**TYW1 (S-adenosyl-L-methionine-dependent tRNA 4-demethylwyosine synthase TYW1), Homo sapiens**

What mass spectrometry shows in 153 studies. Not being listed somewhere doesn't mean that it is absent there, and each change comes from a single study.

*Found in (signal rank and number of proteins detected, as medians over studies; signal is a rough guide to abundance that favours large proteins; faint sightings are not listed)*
• Huh7 cells (Homo sapiens with MERS coronavirus) — no. 2000 of 6900 (1 study)
• SK-BR-3 cells — no. 2200 of 5600 (1 study)
• osteoblasts — no. 2900 of 7100 (1 study)
• MDA-MB-231-LM2 cells — no. 2600 of 5600 (1 study)
• iPSC-derived cardiomyocytes — no. 3700 of 11000 (1 study)
• T47D cells — no. 2800 of 6200 (2 studies, 2000 to 3500)
• OV231 cells — no. 3000 of 7200 (1 study)
• fibroblasts (Homo sapiens with Human betaherpesvirus 5) — no. 3000 of 6900 (1 study)
• Merkel cell carcinoma xenograft tumor (Homo sapiens with Mus musculus) — no. 3800 of 11000 (1 study)
• GSC456 glioblastoma stem cells — no. 3100 of 7000 (1 study)
• D283 Med cells — no. 3600 of 9600 (1 study)
• BT-20 cells — no. 3400 of 8100 (1 study)
• CD4+ T cells — no. 3300 of 7700 (1 study)
• prostate cancer cells — no. 3900 of 9600 (1 study)
• A549 cells (Homo sapiens with Human adenovirus C serotype 5) — no. 3000 of 5600 (1 study)
• N/TERT-1 keratinocytes — no. 3300 of 6900 (1 study)
• Huh7 cells (Homo sapiens with Severe acute respiratory syndrome coronavirus 2) — no. 3600 of 7600 (1 study)
• HL-60 cells — no. 2500 of 3800 (1 study)
• Flp-In T-REx 293 cells — no. 3700 of 8300 (1 study)
• osteosarcoma cells — no. 3500 of 7100 (1 study)
• KBM-7 cells — no. 3700 of 7500 (1 study)
• MEL202 R625G-DEG cells — no. 3800 of 7900 (1 study)
• fibroblasts — no. 3700 of 7200 (2 studies, 3300 to 4100)
• Huh7 cells (Homo sapiens with SARS coronavirus) — no. 3500 of 6500 (1 study)
• prostate cancer organoids — no. 3700 of 7100 (1 study)
• NALM-6 cells — no. 4000 of 8100 (1 study)
• JeKo-1 cells — no. 3400 of 5500 (1 study)
• 1321N1 cells — no. 4800 of 11000 (1 study)
• HEK293T cells — no. 4200 of 8100 (8 studies, middle half 3600 to 5500)
• kidney tubular epithelial cells — no. 4500 of 9200 (1 study)
• hTERT RPE-1 cells — no. 4000 of 7100 (1 study)
• pluripotent stem cells — no. 3500 of 5600 (1 study)
• LNCaP AI cells — no. 3900 of 6700 (1 study)
• giant cell tumor of bone cells — no. 4000 of 7000 (1 study)
• trophectoderm-like cells — no. 4400 of 8600 (1 study)
• Huh7 cells — no. 4100 of 7500 (4 studies, 2200 to 7300)
• bone marrow mesenchymal stem cells — no. 4000 of 7100 (1 study)
• A549 cells (Homo sapiens with Simian adenovirus Y25 with Severe acute respiratory syndrome coronavirus 2) — no. 3800 of 6400 (1 study)
• A549 cells (Homo sapiens with Influenza A virus) — no. 4500 of 8800 (2 studies, 4200 to 4800)
• MCF10A cells — no. 4200 of 7500 (2 studies, 1900 to 6400)
• KM12SM cells — no. 3900 of 6700 (1 study)
• 293T cells — no. 4200 of 7600 (1 study)
• MDA-MB-468 cells — no. 4400 of 8200 (2 studies, 2500 to 6300)
• HAP1 cells — no. 4100 of 7100 (5 studies, 2500 to 4800)
• 293T cells (Homo sapiens with Severe acute respiratory syndrome coronavirus 2) — no. 4300 of 7600 (1 study)
• BT-474 cells — no. 4300 of 7700 (2 studies, 2000 to 6700)
• induced pluripotent stem cells — no. 4300 of 7800 (6 studies, 2200 to 5700)
• iPSC-derived midbrain progenitor cells — no. 4000 of 6700 (1 study)
• K562 cells — no. 4200 of 7100 (12 studies, middle half 3500 to 4500)
• K029A cells — no. 3900 of 6300 (1 study)
• EGI-1 cells — no. 3800 of 5800 (1 study)
• H1299 cells — no. 4400 of 7500 (2 studies, 4200 to 4500)
• MCF7 cells — no. 4500 of 8000 (6 studies, 3100 to 5200)
• MOLM-13 cells — no. 4100 of 6600 (2 studies, 2600 to 5600)
• LNCaP cells — no. 4400 of 7400 (2 studies, 4000 to 4800)
• MDA-MB-231 cells — no. 4700 of 8200 (4 studies, 2500 to 6300)
• A549 cells — no. 4500 of 7500 (10 studies, middle half 4400 to 5200)
• SW620 cells — no. 4500 of 7300 (2 studies, 3600 to 5400)
• MV4-11 cells — no. 4700 of 8100 (2 studies, 4400 to 5100)
• HCCLM3 cells — no. 4100 of 5800 (1 study)
• BT-549 cells — no. 4400 of 7000 (1 study)
• A673 cells — no. 4200 of 6300 (1 study)
• U2OS cells — no. 4600 of 7400 (1 study)
• differentiated neural progenitor cells — no. 4100 of 5900 (1 study)
• BE(2)-C cells — no. 4600 of 7400 (1 study)
• KM12C cells — no. 4400 of 6800 (1 study)
• T-ALL cells — no. 4600 of 7500 (1 study)
• MIA PaCa-2 cells — no. 4500 of 6800 (3 studies, 3300 to 4500)
• Ramos cells — no. 4500 of 6800 (1 study)
• LS180 cells — no. 5700 of 11000 (1 study)
• proximal tubular epithelial cells — no. 4300 of 6400 (1 study)
• SH-SY5Y cells — no. 5300 of 9400 (4 studies, 4200 to 6000)
• HMy2.C1R cells — no. 4900 of 7700 (1 study)
• SW480 cells — no. 5000 of 8200 (4 studies, 3700 to 6000)
• renal proximal tubular epithelial cells (Homo sapiens with BK polyomavirus) — no. 4500 of 6400 (1 study)
• Calu-3 cells — no. 4800 of 7400 (1 study)
• T-REx-293 cells — no. 5300 of 8900 (1 study)
• HEK293 cells — no. 5300 of 8700 (7 studies, 4000 to 6300)
• HCT116 cells — no. 5200 of 8300 (5 studies, 4800 to 6000)
• SNU-C5 cells — no. 5100 of 8000 (1 study)
• MFM223 and MDA-MB-231 cells — no. 4800 of 6900 (1 study)
• PSN1 cells — no. 5400 of 8900 (1 study)
• SNU-C5 cells (Homo sapiens with Escherichia coli) — no. 5500 of 9100 (1 study)
• IMR-90 cells — no. 5000 of 7500 (1 study)
• HT-29 cells — no. 5600 of 9400 (2 studies, 5500 to 5700)
• OV81.2 cells — no. 4900 of 7200 (1 study)
• OVCAR-3 cells — no. 5400 of 8700 (2 studies, 4100 to 6700)
• HepG2 cells — no. 5300 of 8200 (3 studies, 5100 to 5600)
• SEM cells — no. 5300 of 8100 (1 study)
• PANC-1 cells — no. 5000 of 7200 (2 studies, 4500 to 5400)
• RKO cells — no. 5000 of 7300 (1 study)
• NB1 cells — no. 5400 of 8300 (2 studies, 4400 to 6400)
• hESC-derived organoids — no. 5000 of 7200 (1 study)
• HT-1080 cells — no. 5500 of 8500 (2 studies, 5100 to 5800)
• Caco-2 cells — no. 5100 of 7400 (1 study)
• Caco-2 cells (Homo sapiens with Severe acute respiratory syndrome coronavirus 2) — no. 5100 of 7400 (1 study)
• Jurkat cells — no. 5500 of 8400 (3 studies, 4700 to 5500)
• PC-3 cells — no. 5800 of 9000 (1 study)
• ARPE-19 cells — no. 5700 of 8300 (1 study)
• HaCaT cells — no. 5800 of 8400 (3 studies, 4000 to 6700)
• mammary xenograft tumor (Homo sapiens with Mus musculus) — no. 5800 of 8300 (1 study)
• NCI-H660 cells — no. 6500 of 9500 (1 study)
• SK-MEL-28 cells — no. 7600 of 11000 (1 study)

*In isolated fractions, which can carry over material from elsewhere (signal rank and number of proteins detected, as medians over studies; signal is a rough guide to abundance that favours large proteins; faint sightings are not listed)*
• HEK293T cells, REEP5-positive ER membrane vesicles — no. 600 of 3700 (1 study)
• Huh7 cells, cytoplasm — no. 1300 of 5700 (1 study)

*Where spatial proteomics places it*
• endoplasmic reticulum — Flp-In 293 cells, U2OS cells, iNeurons, CFBE41o- cells, A549 cells

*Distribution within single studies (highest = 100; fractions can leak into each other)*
• TANOUE cells 100, SEM cells 94, PEER cells 91, MN-60 cells 91, down to MHH-CALL-3 cells 41
• fractions of HEK293T cells: REEP5-positive ER membrane vesicles 100, microsomes 18, whole 8
• fractions of HEK293T cells: SEC61b-positive ER membrane vesicles 100, microsomes 21, whole 8

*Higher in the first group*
• EBV infection (2 days) vs uninfected — primary B cells isolated from human peripheral blood and cultured — 2× (n=3)
• EBV infection (4 days) vs uninfected — primary B cells isolated from human peripheral blood and cultured — 2× (n=3)
• EBV infection (7 days) vs uninfected — primary B cells isolated from human peripheral blood and cultured — 2× (n=3)
• EBV infection (14 days) vs uninfected — primary B cells isolated from human peripheral blood and cultured — 2.1× (n=3)
• EBV infection (28 days) vs uninfected — primary B cells isolated from human peripheral blood and cultured — 2.2× (n=3)
• FBL knockdown vs scrambled control, 48 h — cultured human cells — 1.4× (n=3)
• FBL knockdown vs scrambled control, 96 h — cultured human cells — 2.2× (n=3)
• CD44 siRNA knockdown vs control — human Hs578T breast cancer cells — 1.3× (n=3)
• iPSC 201B7 vs parental dermal fibroblasts — human induced pluripotent stem cells 201B7 vs human dermal fibroblasts HDF1388 in culture — quantified only in iPSC (n=3)
• day 4 of differentiation vs day 0 iPSCs — human Ff-I01 iPSCs differentiated into hepatocyte-like cells in 2D culture — 1.6× (n=2)
• day 7 of differentiation vs day 0 iPSCs — human Ff-I01 iPSCs differentiated into hepatocyte-like cells in 2D culture — 2× (n=3)
• day 9 of differentiation vs day 0 iPSCs — human Ff-I01 iPSCs differentiated into hepatocyte-like cells in 2D culture — 2.1× (n=3)
• day 11 of differentiation vs day 0 iPSCs — human Ff-I01 iPSCs differentiated into hepatocyte-like cells in 2D culture — 1.9× (n=3)
• day 13 of differentiation vs day 0 iPSCs — human Ff-I01 iPSCs differentiated into hepatocyte-like cells in 2D culture — 2.4× (n=3)
• enlarged cells vs contact-inhibited cells, both in palbociclib for 6 days — human RPE1 cells arrested in G1 with palbociclib — 1.4× (n=3)

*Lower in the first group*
• PR8 virus with NS1 F103/M106 infection vs mock — human A549 cells — 1.7× (n=6)
• triple-negative breast tumor vs matched adjacent non-tumor tissue — surgically resected breast tissue from patients with triple-negative breast cancer — 3.3× (n=9)
• SARS-CoV-2 infection (24 h) vs mock — human Calu-3 cells — 1.3× (n=3)
• cortical organoids (IDMA medium) vs undifferentiated iPSCs — 10-week cortical organoids differentiated from human induced pluripotent stem cells vs human induced pluripotent stem cells (UCLiOO017-A-1 line) — quantified only in iPSC (n=3)
• covalent PIN1 inhibitor CL41 vs DMSO — cultured human cells — 1.4× (n=2)
• Torin vs DMSO — cultured human cells (FamC set) — 1.4× (n=4)
• cysteine vs untreated — human cultured cells — 1.6× (n=3)
• COX6B1 knockout vs wild type — human HEK293 cells — 1.8× (n=3)
• ATP5F1B knockout vs wild type — human HEK293 cells — 1.6× (n=3)
• induced hepatocytes vs iPSCs, both control — induced hepatocytes differentiated from human iPSCs in culture vs human induced pluripotent stem cells — 2.7× (n=5)
• Ngn2-induced neurons (18 days) vs hiPSCs — human hiPSC-derived Ngn2-induced neurons vs human hiPSCs — 2× (n=2)
• day 4 vs day 0 of neuronal differentiation — H9 human embryonic stem cells differentiating into induced neurons by NGN2 induction — 1.4× (n=2)
• day 6 vs day 0 of neuronal differentiation — H9 human embryonic stem cells differentiating into induced neurons by NGN2 induction — 1.6× (n=2)
• day 8 vs day 0 of neuronal differentiation — H9 human embryonic stem cells differentiating into induced neurons by NGN2 induction — 1.7× (n=2)
• day 10 vs day 0 of neuronal differentiation — H9 human embryonic stem cells differentiating into induced neurons by NGN2 induction — 1.8× (n=2)
• day 12 vs day 0 of neuronal differentiation — H9 human embryonic stem cells differentiating into induced neurons by NGN2 induction — 1.8× (n=2)
• day 7 of neuronal induction vs undifferentiated iPSCs — human iPSC-derived cells carrying doxycycline-inducible NGN2, cultured feeder-free — 2.1× (n=3)
• day 17 of differentiation vs day 0 — human induced pluripotent stem cells differentiated into keratinocytes in culture — 2.1× (n=5)
• differentiation day 4 (96 h) vs proliferating myoblasts (day -1) — immortalized human KM155C25 skeletal muscle satellite cells — 1.4× (n=3)
• compound T (48 h) vs DMSO — human LNCaP cells — 1.7× (n=3)
• TGF-β1 (10 days) vs untreated — human MCF10A cells — 1.4× (n=2)
• STARD7 shRNA knockdown vs control shRNA — human MCF7 breast cancer cells — 1.6× (n=3)
• 5 uM brequinar (24 h) vs DMSO — human PaTu-8988T pancreatic cancer cells — 1.5× (n=3)
• compound T (48 h) vs DMSO — human PC3 cells — 3.4× (n=3)
• day 3 vs day 0 of neuronal induction, 2D culture — human ReNcell neural stem cells differentiated into neurons — 1.6× (n=2)
• day 18 vs day 0 of neuronal induction, 2D culture — human ReNcell neural stem cells differentiated into neurons — 1.6× (n=2)
• CTCF degradation by IAA (24 h) vs untreated — human SEM B-cell acute lymphoblastic leukemia cells carrying an auxin-inducible degron on CTCF — 1.5× (n=3)
• CTCF degradation by IAA (48 h) vs untreated — human SEM B-cell acute lymphoblastic leukemia cells carrying an auxin-inducible degron on CTCF — 1.6× (n=3)

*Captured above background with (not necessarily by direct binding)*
• TXNDC15-GFP pull-down vs control IP — GFP pull-downs from human cultured epithelial cells — quantified only in TXNDC15-GFP IP (n=2)
• FLAG-USP19 pull-down vs FLAG-MXRA8 pull-down — anti-FLAG pull-downs from human HEK293T cells — 4.3× (n=4)
• APH1A-miniTurbo pull-down vs GFP-miniTurbo, both DMSO — streptavidin pull-downs of miniTurbo proximity labelling in human KBM7 cells — 3.5× (n=3)
• APEX2-ULK1-K46I vs APEX2 alone, both tethered to mitochondria — APEX2 proximity-labelling streptavidin pull-downs from human U2OS Flp-In T-REx cells expressing mitochondria-anchored FRB-FIS1 — 4.4× (n=3)

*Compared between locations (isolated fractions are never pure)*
• membrane/organelle fraction vs cytosol, resting cells — Homo sapiens CD4+ T cells — 3.6× higher (n=3)
• microsomes vs cell lysate — human HEK293T cells expressing cleavable epitope-tagged REEP5 — 2.2× higher (n=3)